## Ndufb3, NADH dehydrogenase [ubiquinone] 1 beta subcomplex subunit 3, Mus musculus [Q9CQZ6] (entries 1 to 197 of 394)

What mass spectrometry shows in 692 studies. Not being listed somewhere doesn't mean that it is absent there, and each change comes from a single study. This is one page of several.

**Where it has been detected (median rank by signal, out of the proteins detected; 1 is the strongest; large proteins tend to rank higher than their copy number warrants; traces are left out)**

- muscle-tendon junction — no. 140 of 3400 (1 study)
- kidney tubules — no. 180 of 6100 (2 studies, 160 to 200)
- adipose tissue — no. 200 of 6500 (1 study)
- right ventricle — no. 200 of 4800 (4 studies, 110 to 280)
- left ventricle — no. 220 of 4700 (6 studies, 150 to 1100)
- right atrium — no. 330 of 5500 (2 studies, 100 to 560)
- dorsal root ganglion — no. 440 of 7900 (3 studies, 300 to 2600)
- tendon — no. 300 of 3600 (1 study)
- left atrium — no. 360 of 5300 (2 studies, 120 to 610)
- heart — no. 290 of 3300 (38 studies, middle half 190 to 390)
- brown adipose tissue — no. 330 of 3800 (12 studies, middle half 230 to 480)
- skeletal muscle fibers — no. 210 of 1500 (3 studies, 140 to 260)
- soleus muscle — no. 340 of 3500 (8 studies, middle half 300 to 460)
- extensor digitorum longus muscle — no. 340 of 3400 (2 studies, 250 to 420)
- splenic red pulp macrophages — no. 470 of 6400 (1 study)
- heart infarct border zone — no. 340 of 2900 (1 study)
- skeletal muscle — no. 360 of 3000 (16 studies, middle half 300 to 520)
- stomach — no. 580 of 7700 (3 studies, 450 to 820)
- large intestine — no. 580 of 7300 (1 study)
- gastrocnemius muscle — no. 370 of 2700 (7 studies, 150 to 860)
- circle of Willis — no. 460 of 4000 (1 study)
- small intestine — no. 580 of 6000 (2 studies, 570 to 590)
- gastric epithelial cells — no. 500 of 4400 (1 study)
- Purkinje cells — no. 400 of 2600 (1 study)
- kidney glomerulus — no. 730 of 8800 (1 study)
- quadriceps muscle — no. 440 of 3100 (3 studies, 410 to 1100)
- abscess interface (Mus musculus with Staphylococcus aureus) — no. 380 of 2200 (1 study)
- brainstem — no. 580 of 5000 (2 studies, 300 to 850)
- hypothalamus — no. 670 of 6200 (6 studies, 420 to 1300)
- intestinal epithelial cells — no. 730 of 7300 (1 study)
- hematopoietic progenitor cells — no. 740 of 6600 (1 study)
- superior mesenteric artery — no. 460 of 2400 (1 study)
- cone photoreceptors — no. 320 of 1100 (1 study)
- primary hepatocytes — no. 670 of 4900 (2 studies, 600 to 750)
- gonadal adipose tissue — no. 770 of 6400 (1 study)
- cortex — no. 670 of 4200 (3 studies, 440 to 1600)
- peritoneal macrophages — no. 860 of 6800 (1 study)
- tibialis anterior muscle — no. 460 of 1900 (4 studies, 300 to 550)
- pancreatic islets — no. 890 of 7200 (4 studies, 430 to 1600)
- cortical neurons — no. 810 of 5500 (7 studies, 360 to 2300)
- subcutaneous white adipose tissue — no. 860 of 6100 (3 studies, 850 to 1100)
- pancreas — no. 980 of 7400 (2 studies, 860 to 1100)
- IMG microglial cells — no. 1000 of 7700 (2 studies, 780 to 1300)
- kidney — no. 830 of 5100 (27 studies, middle half 530 to 950)
- type II pneumocytes — no. 480 of 1600 (1 study)
- cerebellum — no. 730 of 3600 (11 studies, middle half 440 to 1200)
- spinal cord — no. 700 of 3300 (5 studies, 470 to 1800)
- kidney cortex — no. 510 of 1700 (2 studies, 320 to 700)
- heart left ventricle — no. 620 of 2500 (8 studies, middle half 320 to 990)
- frontal cortex — no. 810 of 4200 (3 studies, 550 to 1000)
- brain endothelial cells — no. 820 of 4300 (5 studies, 370 to 1800)
- kidney abscess (Mus musculus with Staphylococcus aureus) — no. 570 of 2100 (1 study)
- hippocampal CA pyramidal cell layer — no. 780 of 3800 (1 study)
- primary neurons — no. 1200 of 9200 (1 study)
- hippocampal neurons — no. 1100 of 7300 (2 studies, 980 to 1200)
- liver-recruited macrophages — no. 900 of 4600 (1 study)
- thymus — no. 1200 of 7800 (3 studies, 1100 to 1700)
- triceps brachii muscle — no. 620 of 2000 (1 study)
- retina — no. 930 of 4400 (13 studies, middle half 740 to 1100)
- cerebral cortex — no. 980 of 4800 (14 studies, middle half 830 to 1700)
- dentate gyrus granule cell layer — no. 870 of 3700 (1 study)
- marginal zone B cells — no. 1000 of 4900 (1 study)
- splenic marginal zone B cells — no. 1000 of 4900 (1 study)
- 3T3-L1 adipocytes — no. 670 of 2200 (1 study)
- colon enterocytes — no. 560 of 1500 (1 study)
- sciatic nerve — no. 1200 of 6700 (4 studies, 890 to 1400)
- cortical cultures — no. 940 of 4200 (1 study)
- dentate gyrus — no. 900 of 3800 (2 studies, 720 to 1100)
- hepatocytes — no. 920 of 3900 (5 studies, 250 to 2800)
- brain — no. 1000 of 5000 (41 studies, middle half 710 to 1500)
- intestine — no. 1100 of 6000 (4 studies, 590 to 2300)
- small intestine epithelium — no. 960 of 4200 (2 studies, 760 to 1200)
- corpus callosum — no. 1100 of 5100 (2 studies, 560 to 1600)
- cortical cultures (Mus musculus with Human alphaherpesvirus 1) — no. 960 of 4100 (1 study)
- bone marrow — no. 1300 of 7600 (2 studies)
- neural retina — no. 1200 of 6200 (2 studies, 740 to 1700)
- neuroblastoma tumor — no. 1400 of 8200 (2 studies)
- astrocytes — no. 1300 of 6800 (2 studies, 100 to 2500)
- hippocampus — no. 990 of 4100 (40 studies, middle half 680 to 1300)
- liver — no. 1100 of 4800 (84 studies, middle half 770 to 1600)
- sperm — no. 1000 of 4200 (3 studies, 970 to 2600)
- olfactory bulb — no. 1100 of 5200 (2 studies, 890 to 1400)
- ileum — no. 990 of 3800 (2 studies, 390 to 1600)
- microglia — no. 1200 of 6000 (9 studies, middle half 590 to 1300)
- colon absorptive progenitor cells — no. 650 of 1600 (1 study)
- aorta — no. 1000 of 4000 (4 studies, 640 to 1200)
- intestinal crypts — no. 1000 of 3800 (2 studies, 340 to 1700)
- forebrain excitatory neurons — no. 1100 of 4700 (1 study)
- C2C12 myotubes — no. 1200 of 5400 (2 studies, 890 to 1500)
- intestinal smooth muscle — no. 520 of 960 (1 study)
- motor cortex — no. 760 of 2100 (1 study)
- cardiac outflow tract — no. 1300 of 6200 (1 study)
- Neuro-2a cells — no. 1400 of 7200 (2 studies, 1000 to 1900)
- submandibular gland — no. 1100 of 3900 (1 study)
- GT1-7 cells — no. 1100 of 3700 (1 study)
- leukemia stem cells — no. 1400 of 6100 (2 studies, 940 to 1800)
- striatum — no. 1200 of 4700 (9 studies, middle half 850 to 1600)
- subcutaneous adipose tissue — no. 1400 of 6200 (2 studies, 970 to 1800)
- cortical GFP-negative cells — no. 1000 of 3200 (1 study)
- prostate — no. 980 of 3100 (2 studies, 760 to 1200)
- thalamus — no. 1300 of 5200 (2 studies, 900 to 1600)
- colon — no. 1100 of 3900 (9 studies, middle half 830 to 1700)
- kidney (Mus musculus with Mouse kidney parvovirus) — no. 820 of 2100 (1 study)
- flexor digitorum brevis muscle — no. 740 of 1700 (1 study)
- spleen — no. 1600 of 7500 (9 studies, middle half 1400 to 2000)
- pluripotent stem cells — no. 1500 of 7000 (1 study)
- cardiomyocytes — no. 740 of 1600 (4 studies, 260 to 1400)
- muscle — no. 1100 of 3500 (2 studies)
- muscle stem cells — no. 1400 of 5900 (2 studies, 790 to 2100)
- colon crypt stem cells — no. 750 of 1600 (1 study)
- gonadal white adipocytes — no. 1600 of 7600 (1 study)
- distal colon — no. 1500 of 6000 (1 study)
- oocytes and preimplantation embryos — no. 980 of 2600 (1 study)
- Hoxb8 progenitor cells — no. 1300 of 4800 (1 study)
- C2C12 cells — no. 1500 of 6100 (2 studies, 930 to 2100)
- diaphragm — no. 1500 of 6100 (1 study)
- Y1 cells — no. 1100 of 3400 (1 study)
- pancreatic cancer cells — no. 1600 of 7100 (1 study)
- Hoxb8-derived macrophages — no. 1400 of 5100 (2 studies, 1100 to 1700)
- mixed forebrain culture — no. 1200 of 3300 (1 study)
- cultured microglia — no. 1700 of 7000 (1 study)
- visceral adipose tissue — no. 1600 of 6300 (2 studies, 1200 to 2000)
- proximal colon — no. 1600 of 5900 (1 study)
- reticulocytes — no. 910 of 2000 (1 study)
- ovary — no. 1700 of 6900 (2 studies, 1000 to 2400)
- CD4+ T cells — no. 1700 of 6600 (8 studies, middle half 1500 to 2400)
- suprachiasmatic nucleus — no. 810 of 1500 (1 study)
- intestinal organoids — no. 1400 of 4600 (3 studies, 1300 to 1800)
- jejunum — no. 1600 of 5400 (3 studies, 1300 to 1800)
- BV-2 cells — no. 1700 of 6000 (3 studies, 1000 to 1700)
- embryonic cerebral cortex — no. 1700 of 6200 (2 studies, 1600 to 1700)
- oocytes — no. 1300 of 3700 (3 studies, 660 to 1900)
- medial prefrontal cortex — no. 1100 of 2400 (1 study)
- Paneth cells — no. 1500 of 4600 (1 study)
- embryonic fibroblasts — no. 1700 of 6400 (18 studies, middle half 1500 to 3400)
- colon secretory progenitor cells — no. 730 of 1100 (1 study)
- bone marrow-derived macrophages — no. 1700 of 6200 (7 studies, 1300 to 5300)
- lung — no. 1700 of 6300 (15 studies, middle half 1400 to 2400)
- MIN6 cells — no. 2000 of 8300 (1 study)
- immortalized bone marrow-derived macrophages — no. 1300 of 3500 (3 studies, 1200 to 1500)
- granulosa cells — no. 1300 of 3200 (1 study)
- glomerulus — no. 1400 of 4200 (5 studies, 180 to 2400)
- CD8+ T cells — no. 1800 of 6700 (10 studies, middle half 1200 to 2200)
- renal proximal tubule cells — no. 1000 of 2000 (1 study)
- Hepa 1-6 cells — no. 1800 of 6100 (2 studies, 290 to 3200)
- skin — no. 1200 of 2700 (3 studies, 1200 to 1500)
- spinal cord macrophages — no. 2100 of 8400 (1 study)
- round spermatids — no. 1800 of 6100 (2 studies, 1600 to 2000)
- BMA3.1A7 cells — no. 1700 of 5500 (1 study)
- MII oocytes — no. 1700 of 5200 (2 studies, 1500 to 1800)
- neural stem cells — no. 1900 of 6500 (2 studies, 1300 to 2400)
- pancreatic cancer organoids — no. 1700 of 5100 (1 study)
- paw skin — no. 2000 of 6900 (2 studies, 870 to 3100)
- calvarial osteoblasts — no. 1700 of 4800 (1 study)
- late 2-cell embryo — no. 1700 of 5200 (2 studies, 1400 to 2000)
- late 1-cell embryo — no. 1700 of 5200 (2 studies, 1600 to 1900)
- lineage-negative bone marrow cells — no. 1500 of 4000 (1 study)
- sublingual gland — no. 1500 of 3900 (1 study)
- cecum — no. 1600 of 4200 (1 study)
- cortico-hippocampal neurons — no. 1500 of 3800 (1 study)
- natural killer cells — no. 1700 of 4600 (2 studies, 1200 to 2200)
- nucleus accumbens — no. 980 of 1500 (1 study)
- glomeruli — no. 2500 of 9700 (1 study)
- colon epithelium (Mus musculus with Citrobacter rodentium) — no. 2000 of 6300 (1 study)
- activated B cells — no. 2300 of 7800 (2 studies, 1900 to 2600)
- colon epithelial cells — no. 2000 of 5800 (4 studies, 620 to 4500)
- osteoclasts — no. 1500 of 3400 (1 study)
- Paneth cells (Mus musculus with Salmonella enterica) — no. 1800 of 4600 (1 study)
- EpH4 cells — no. 1100 of 1800 (1 study)
- macrophages — no. 1900 of 5500 (2 studies, 1700 to 2200)
- AML12 cells — no. 2000 of 5600 (2 studies, 1900 to 2000)
- prefrontal cortex — no. 2000 of 5600 (4 studies, 1100 to 2600)
- small cell lung cancer cells — no. 2000 of 5700 (1 study)
- J774A.1 cells — no. 2000 of 5900 (1 study)
- mast cells — no. 2200 of 6600 (1 study)
- Th2 cells — no. 2300 of 7100 (1 study)
- hepatoma cells — no. 2500 of 8600 (1 study)
- epididymal white adipose tissue — no. 2000 of 5500 (4 studies, 870 to 2200)
- Hoxb8-derived neutrophils — no. 1700 of 3900 (1 study)
- alveolar type 2 cells — no. 1700 of 3700 (1 study)
- cecal submucosal edema — no. 1300 of 2100 (1 study)
- embryo — no. 2000 of 5400 (2 studies, 1000 to 3000)
- back skin — no. 1700 of 3600 (1 study)
- thoracic aorta — no. 2500 of 7900 (1 study)
- preCFU-E bone marrow progenitors — no. 1900 of 4400 (1 study)
- γδT17 cells — no. 2200 of 6100 (1 study)
- forebrain — no. 2500 of 7600 (1 study)
- colon (Mus musculus with Citrobacter rodentium) — no. 2000 of 4700 (1 study)
- RAW264.7 cells — no. 2100 of 5100 (4 studies, 1100 to 2500)
- mesangial cells — no. 1700 of 3500 (1 study)
- peritoneal mast cells — no. 2000 of 4700 (1 study)
- RAW264.7 cells (Mus musculus with Streptococcus suis) — no. 1600 of 2800 (1 study)
- lung tumor — no. 2100 of 5000 (2 studies, 1400 to 2800)
- spermatogonia — no. 2300 of 5900 (2 studies, 1900 to 2700)
- alveolar macrophages — no. 1900 of 4000 (1 study)
- preosteoclasts — no. 2200 of 5600 (1 study)
- pancreatic epithelial cells — no. 2200 of 5400 (1 study)